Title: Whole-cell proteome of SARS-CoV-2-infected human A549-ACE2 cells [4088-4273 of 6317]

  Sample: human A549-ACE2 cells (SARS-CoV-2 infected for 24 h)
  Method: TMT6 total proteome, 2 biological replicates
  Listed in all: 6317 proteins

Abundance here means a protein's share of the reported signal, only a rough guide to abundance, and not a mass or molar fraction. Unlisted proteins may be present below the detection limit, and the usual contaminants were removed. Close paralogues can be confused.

4088. CTD small phosphatase-like protein 2 (CTDSPL2) [Q05D32]; 38 ppm
4089. Myotubularin-related protein 10 (MTMR10) [Q9NXD2]; 38 ppm
4090. Stromal interaction molecule 2 (STIM2) [A0A1X7SBY3]; 38 ppm
4091. Beta-1,4-galactosyltransferase 1 (B4GALT1) [P15291]; 38 ppm
4092. Ubiquitin-fold modifier-conjugating enzyme 1 (UFC1) [Q9Y3C8]; 38 ppm
4093. Adenosylhomocysteinase 3 (AHCYL2) [Q96HN2]; 38 ppm
4094. Protein-lysine N-methyltransferase SMYD4 (SMYD4) [Q8IYR2]; 38 ppm
4095. Nodal modulator 1 (NOMO1) [A0A087X117]; 38 ppm
4096. Transcription initiation factor IIA gamma chain (GTF2A2) [H0YK39]; 37 ppm
4097. 1-phosphatidylinositol 4,5-bisphosphate phosphodiesterase beta-4 (PLCB4) [Q15147]; 37 ppm
4098. Protein Dr1 (DR1) [Q01658]; 37 ppm
4099. Cytochrome c oxidase assembly protein COX16 homolog, mitochondrial (SYNJ2BP-COX16) [A0A087WYV9]; 37 ppm
4100. Metastasis-associated protein MTA3 (MTA3) [E7EQY4]; 37 ppm
4101. Serine/threonine-protein phosphatase 6 regulatory ankyrin repeat subunit C (ANKRD52) [Q8NB46]; 37 ppm
4102. ATPase H(+)-transporting lysosomal accessory protein 2 (ATP6AP2) [A0A1B0GTU8]; 37 ppm
4103. CMP-sialic acid transporter (SLC35A1) [P78382]; 37 ppm
4104. Casein kinase I isoform delta (CSNK1D) [H7BYT1]; 37 ppm
4105. Peregrin (BRPF1) [A0A5F9ZH11]; 37 ppm
4106. SLIT-ROBO Rho GTPase-activating protein 2 (SRGAP2) [B7ZM87]; 37 ppm
4107. Centromere protein H (CENPH) [Q9H3R5]; 37 ppm
4108. Guanine nucleotide exchange factor VAV2 (VAV2) [P52735]; 37 ppm
4109. 7-methylguanosine phosphate-specific 5'-nucleotidase (NT5C3B) [Q969T7]; 37 ppm
4110. NADH dehydrogenase [ubiquinone] 1 alpha subcomplex assembly factor 3 (NDUFAF3) [Q9BU61]; 37 ppm
4111. Cholinesterase (BCHE) [P06276]; 37 ppm
4112. Pre-mRNA-splicing factor SYF2 (SYF2) [O95926]; 37 ppm
4113. Beta-1,3-glucosyltransferase (B3GLCT) [Q6Y288]; 37 ppm
4114. Carnosine N-methyltransferase (CARNMT1) [Q8N4J0]; 37 ppm
4115. Tetratricopeptide repeat protein 33 (TTC33) [Q6PID6]; 37 ppm
4116. Aurora kinase A (AURKA) [O14965]; 37 ppm
4117. Lysophospholipid acyltransferase 5 (LPCAT3) [Q6P1A2]; 37 ppm
4118. ASNSD1 upstream open reading frame protein (ASDURF) [L0R819]; 37 ppm
4119. Proteasome subunit beta type-9 (PSMB9) [P28065]; 37 ppm
4120. Peptidyl-prolyl cis-trans isomerase (PPIH) [C9JQD4]; 37 ppm
4121. Serine/threonine-protein kinase TAO2 (TAOK2) [Q9UL54]; 37 ppm
4122. Proteasome assembly chaperone 1 (PSMG1) [O95456]; 37 ppm
4123. Vam6/Vps39-like protein (VPS39) [Q96JC1]; 37 ppm
4124. Plasma alpha-L-fucosidase (FUCA2) [Q9BTY2]; 37 ppm
4125. Oxidized purine nucleoside triphosphate hydrolase (NUDT1) [P36639]; 37 ppm
4126. Coiled-coil domain-containing protein 90B, mitochondrial (CCDC90B) [Q9GZT6]; 37 ppm
4127. GCOM1, MYZAP-POLR2M combined locus (GCOM1) [H8Y6P7]; 37 ppm
4128. Ribosomal RNA-processing protein 7 homolog A (RRP7A) [Q9Y3A4]; 37 ppm
4129. N-lysine methyltransferase SMYD2 (SMYD2) [Q9NRG4]; 37 ppm
4130. Sodium-coupled neutral amino acid symporter 2 (SLC38A2) [Q96QD8]; 37 ppm
4131. High mobility group protein HMG-I/HMG-Y (HMGA1) [P17096]; 37 ppm
4132. Ubiquitin carboxyl-terminal hydrolase 13 (USP13) [Q92995]; 37 ppm
4133. Dedicator of cytokinesis protein 9 (DOCK9) [Q9BZ29]; 37 ppm
4134. Liver carboxylesterase 1 (CES1) [P23141]; 37 ppm
4135. CXXC motif containing zinc binding protein (CZIB) [Q9NWV4]; 37 ppm
4136. Nuclease EXOG, mitochondrial (EXOG) [Q9Y2C4]; 37 ppm
4137. Zinc finger protein 512B (ZNF512B) [Q96KM6]; 37 ppm
4138. Gamma-secretase subunit APH-1A (APH1A) [Q96BI3]; 37 ppm
4139. EARP and GARP complex-interacting protein 1 (EIPR1) [A8MUM1]; 37 ppm
4140. ADP-ribosyl cyclase/cyclic ADP-ribose hydrolase 1 (CD38) [P28907]; 36 ppm
4141. Small kinetochore-associated protein (KNSTRN) [Q9Y448]; 36 ppm
4142. Paxillin (PXN) [P49023]; 36 ppm
4143. CKLF-like MARVEL transmembrane domain-containing protein 4 (CMTM4) [Q8IZR5]; 36 ppm
4144. Protein fem-1 homolog B (FEM1B) [Q9UK73]; 36 ppm
4145. Acidic fibroblast growth factor intracellular-binding protein (FIBP) [O43427]; 36 ppm
4146. Mitochondrial amidoxime reducing component 2 (MTARC2) [Q969Z3]; 36 ppm
4147. Trafficking protein particle complex subunit 1 (TRAPPC1) [Q9Y5R8]; 36 ppm
4148. GRB10-interacting GYF protein 1 (GIGYF1) [O75420]; 36 ppm
4149. Keratin, type I cytoskeletal 19 (KRT19) [P08727]; 36 ppm
4150. COMM domain-containing protein 2 (COMMD2) [Q86X83]; 36 ppm
4151. Transmembrane protein 115 (TMEM115) [Q12893]; 36 ppm
4152. Vacuolar protein sorting-associated protein 53 homolog (VPS53) [Q5VIR6]; 36 ppm
4153. Solute carrier family 38 member 10 (SLC38A10) [Q9HBR0]; 36 ppm
4154. Tight junction protein ZO-3 (TJP3) [O95049]; 36 ppm
4155. Zinc finger HIT domain-containing protein 2 (ZNHIT2) [Q9UHR6]; 36 ppm
4156. Guanine deaminase (GDA) [Q5SZC6]; 36 ppm
4157. Phosphatidylinositol-3,5-bisphosphate 3-phosphatase (MTMR1) [F8WA39]; 36 ppm
4158. Wings apart-like protein homolog (WAPL) [Q7Z5K2]; 36 ppm
4159. ER degradation-enhancing alpha-mannosidase-like protein 3 (EDEM3) [Q9BZQ6]; 36 ppm
4160. Putative PWWP domain-containing DNA repair factor 4 (PWWP4) [A0A494C071]; 36 ppm
4161. DNA-directed RNA polymerase II subunit RPB4 (POLR2D) [E9PB93]; 36 ppm
4162. Transmembrane protein 181 (TMEM181) [Q9P2C4]; 36 ppm
4163. Trafficking protein particle complex subunit 9 (TRAPPC9) [Q96Q05]; 36 ppm
4164. Chitinase domain-containing protein 1 (CHID1) [Q9BWS9]; 36 ppm
4165. Protein phosphatase 1F (PPM1F) [P49593]; 36 ppm
4166. Glutathione S-transferase 3, mitochondrial (MGST3) [O14880]; 36 ppm
4167. Zinc transporter ZIP10 (SLC39A10) [Q9ULF5]; 36 ppm
4168. Proteasome subunit beta type-10 (PSMB10) [P40306]; 36 ppm
4169. UV radiation resistance-associated gene protein (UVRAG) [E9PR71]; 36 ppm
4170. Polyhomeotic-like protein 3 (PHC3) [E7EX82]; 36 ppm
4171. HAUS augmin-like complex subunit 5 (HAUS5) [O94927]; 36 ppm
4172. Distal membrane-arm assembly complex protein 2 (DMAC2) [Q9NW81]; 36 ppm
4173. Major facilitator superfamily domain-containing protein 10 (MFSD10) [Q14728]; 36 ppm
4174. Importin subunit alpha-3 (KPNA4) [A0A7I2YQ95]; 36 ppm
4175. WD repeat-containing protein 91 (WDR91) [A4D1P6]; 36 ppm
4176. Peptidylprolyl isomerase (FKBP2) [A0A494C1N0]; 36 ppm
4177. Sterol O-acyltransferase 1 (SOAT1) [P35610]; 36 ppm
4178. Lysine-specific demethylase PHF2 (PHF2) [O75151]; 36 ppm
4179. Ribosome-releasing factor 2, mitochondrial (GFM2) [Q969S9]; 36 ppm
4180. Methionine synthase reductase (MTRR) [Q9UBK8]; 36 ppm
4181. MRG/MORF4L-binding protein (MRGBP) [Q9NV56]; 36 ppm
4182. Sterile alpha motif domain-containing protein 1 (SAMD1) [Q6SPF0]; 36 ppm
4183. Smad nuclear-interacting protein 1 (SNIP1) [Q8TAD8]; 35 ppm
4184. Receptor-interacting serine/threonine-protein kinase 2 (RIPK2) [O43353]; 35 ppm
4185. Tumor necrosis factor receptor superfamily member 6 (FAS) [P25445]; 35 ppm
4186. Galactocerebrosidase (GALC) [P54803]; 35 ppm
4187. Chitobiosyldiphosphodolichol beta-mannosyltransferase (ALG1) [K7EID2]; 35 ppm
4188. Polycomb protein EED (EED) [A0A5F9ZI63]; 35 ppm
4189. Transmembrane and ubiquitin-like domain-containing protein 2 (TMUB2) [E7ESS3]; 35 ppm
4190. Presenilin-associated rhomboid-like protein, mitochondrial (PARL) [Q9H300]; 35 ppm
4191. GPI ethanolamine phosphate transferase 3, catalytic subunit (PIGO) [Q8TEQ8]; 35 ppm
4192. Spectrin beta chain, non-erythrocytic 2 (SPTBN2) [O15020]; 35 ppm
4193. Cytochrome c oxidase subunit 5B, mitochondrial (COX5B) [P10606]; 35 ppm
4194. PIH1 domain-containing protein 1 (PIH1D1) [Q9NWS0]; 35 ppm
4195. Ubiquitin-conjugating enzyme E2 Q1 (UBE2Q1) [Q7Z7E8]; 35 ppm
4196. HLA class I histocompatibility antigen, C alpha chain (HLA-C) [P10321]; 35 ppm
4197. Valyl-tRNA synthetase (VARS2) [A0A0A0MTG1]; 35 ppm
4198. Short-chain dehydrogenase/reductase 3 (DHRS3) [O75911]; 35 ppm
4199. LanC-like protein 2 (LANCL2) [Q9NS86]; 35 ppm
4200. Chromosome 20 open reading frame 129 (FAM83D) [A0A087WXK8]; 35 ppm
4201. Serine/threonine-protein kinase A-Raf (ARAF) [P10398]; 35 ppm
4202. Protein SAAL1 (SAAL1) [E9PRZ1]; 35 ppm
4203. Palmitoyl-protein hydrolase 1 (PPT1) [A0A286YFF7]; 35 ppm
4204. Ashwin (C2orf49) [Q9BVC5]; 35 ppm
4205. Katanin p80 WD40 repeat-containing subunit B1 (KATNB1) [Q9BVA0]; 35 ppm
4206. Stromal cell-derived factor 2-like protein 1 (SDF2L1) [Q9HCN8]; 35 ppm
4207. Zinc finger protein 512 (ZNF512) [G3XAG1]; 35 ppm
4208. Probable JmjC domain-containing histone demethylation protein 2C (JMJD1C) [A0A1W2PNZ9]; 35 ppm
4209. NT-3 growth factor receptor (NTRK3) [Q16288]; 35 ppm
4210. Gigaxonin (GAN) [Q9H2C0]; 35 ppm
4211. Trafficking protein particle complex subunit (TRAPPC4) [E9PKS9]; 35 ppm
4212. Protein HIRA (HIRA) [P54198]; 35 ppm
4213. Bifunctional 3'-5' exonuclease/ATP-dependent helicase WRN (WRN) [Q14191]; 35 ppm
4214. Plasma membrane calcium-transporting ATPase 2 (ATP2B2) [A0A2R8Y4R4]; 35 ppm
4215. Casein kinase II subunit beta (CSNK2B) [A0A7I2YQ78]; 35 ppm
4216. Zinc finger protein 185 (ZNF185) [H0Y704]; 35 ppm
4217. Mothers against decapentaplegic homolog 2 (SMAD2) [Q15796]; 34 ppm
4218. Katanin p60 ATPase-containing subunit A-like 1 (KATNAL1) [Q9BW62]; 34 ppm
4219. Probable helicase senataxin (SETX) [Q7Z333]; 34 ppm
4220. Cytochrome c oxidase assembly factor 1 homolog (COA1) [Q9GZY4]; 34 ppm
4221. Regulator of G-protein signaling 10 (RGS10) [O43665]; 34 ppm
4222. Ribonuclease P protein subunit p40 (RPP40) [O75818]; 34 ppm
4223. Zinc finger protein 330 (ZNF330) [Q9Y3S2]; 34 ppm
4224. Ras-related protein Rap-1b (RAP1B) [E7ESV4]; 34 ppm
4225. Structural maintenance of chromosomes protein 1B (SMC1B) [Q8NDV3]; 34 ppm
4226. Myomegalin (PDE4DIP) [A0A075B749]; 34 ppm
4227. Methyl-CpG-binding domain protein 3 (MBD3) [O95983]; 34 ppm
4228. Retinoblastoma-like protein 1 (RBL1) [P28749]; 34 ppm
4229. CDK5 regulatory subunit-associated protein 2 (CDK5RAP2) [A0A0A0MRG9]; 34 ppm
4230. Acyl-coenzyme A synthetase ACSM3, mitochondrial (ACSM3) [H3BSM0]; 34 ppm
4231. HCLS1-associated protein X-1 (HAX1) [O00165]; 34 ppm
4232. Protein ecdysoneless homolog (ECD) [O95905]; 34 ppm
4233. Mitochondrial glutamate carrier 1 (SLC25A22) [A0A0D9SEI9]; 34 ppm
4234. REST corepressor 3 (RCOR3) [Q9P2K3]; 34 ppm
4235. PRA1 family protein (RABAC1) [M0R3D4]; 34 ppm
4236. Ribosomal protein S6 kinase (RPS6KA1) [E9PGT3]; 34 ppm
4237. Glucocorticoid modulatory element-binding protein 1 (GMEB1) [Q9Y692]; 34 ppm
4238. Starch-binding domain-containing protein 1 (STBD1) [O95210]; 34 ppm
4239. H/ACA ribonucleoprotein complex subunit 2 (NHP2) [Q9NX24]; 34 ppm
4240. Citramalyl-CoA lyase, mitochondrial (CLYBL) [Q8N0X4]; 34 ppm
4241. Acid phosphatase (ACP1) [G5E9R5]; 34 ppm
4242. Guanine nucleotide-binding protein G(i) subunit alpha-3 (GNAI3) [P08754]; 34 ppm
4243. Tuberin (TSC2) [A0A2R8Y5F1]; 34 ppm
4244. PPP1R18 (PPP1R18) [A0A0G2JHC2]; 34 ppm
4245. Tissue alpha-L-fucosidase (FUCA1) [P04066]; 34 ppm
4246. Rab-like protein 3 (RABL3) [Q5HYI8]; 34 ppm
4247. Ubiquitin carboxyl-terminal hydrolase 34 (USP34) [Q70CQ2]; 34 ppm
4248. Transporter (SLC6A6) [A0A087WY96]; 34 ppm
4249. G protein-regulated inducer of neurite outgrowth 1 (GPRIN1) [Q7Z2K8]; 34 ppm
4250. Malic enzyme (ME3) [E9PMB9]; 34 ppm
4251. Metalloreductase STEAP3 (STEAP3) [Q658P3]; 34 ppm
4252. Signal recognition particle 19 kDa protein (SRP19) [A0A087WYR0]; 34 ppm
4253. Arf-GAP with Rho-GAP domain, ANK repeat and PH domain-containing protein 1 (ARAP1) [E7EU13]; 34 ppm
4254. Endoplasmic reticulum junction formation protein lunapark (LNPK) [Q9C0E8]; 34 ppm
4255. Palmitoyl-protein thioesterase ABHD10, mitochondrial (ABHD10) [Q9NUJ1]; 34 ppm
4256. E3 ubiquitin-protein ligase RNF31 (RNF31) [Q96EP0]; 34 ppm
4257. Serine/threonine-protein kinase Chk1 (CHEK1) [E7EPP6]; 34 ppm
4258. E3 SUMO-protein ligase NSE2 (NSMCE2) [E5RFJ1]; 34 ppm
4259. Protein lin-9 homolog (LIN9) [C9J5J4]; 34 ppm
4260. Copine-8 (CPNE8) [E7ENV7]; 34 ppm
4261. Vacuolar protein sorting-associated protein 52 homolog (VPS52) [Q8N1B4]; 34 ppm
4262. Actin nucleation-promoting factor WASL (WASL) [O00401]; 34 ppm
4263. Putative RNA-binding protein Luc7-like 2 (LUC7L2) [A0A0A6YYJ8]; 34 ppm
4264. A-kinase anchor protein 10, mitochondrial (AKAP10) [E7EMD6]; 34 ppm
4265. Sigma intracellular receptor 2 (TMEM97) [Q5BJF2]; 33 ppm
4266. DNA repair endonuclease XPF (ERCC4) [Q92889]; 33 ppm
4267. ADP-ribosylation factor-like protein 8A (ARL8A) [Q96BM9]; 33 ppm
4268. Mitochondrial ubiquitin ligase activator of NFKB 1 (MUL1) [Q969V5]; 33 ppm
4269. Protein RER1 (RER1) [A0A0A0MR06]; 33 ppm
4270. Oxysterol-binding protein-related protein 11 (OSBPL11) [Q9BXB4]; 33 ppm
4271. Protein FRA10AC1 (FRA10AC1) [Q70Z53]; 33 ppm
4272. DNA-directed RNA polymerase III subunit RPC5 (POLR3E) [A0A0C4DH01]; 33 ppm
4273. Probable bifunctional dTTP/UTP pyrophosphatase/methyltransferase protein (ASMTL) [O95671]; 33 ppm